Title: Vap-33-1 VAMP-associated protein 33kDa, isoform A in Drosophila melanogaster

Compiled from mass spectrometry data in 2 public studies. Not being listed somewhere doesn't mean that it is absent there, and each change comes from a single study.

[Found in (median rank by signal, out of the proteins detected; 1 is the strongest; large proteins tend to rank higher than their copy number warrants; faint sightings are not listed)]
- whole body  no. 390 of 3100 (1 study)
- male accessory gland  no. 490 of 1500 (1 study)
- female reproductive tract  no. 590 of 1700 (1 study)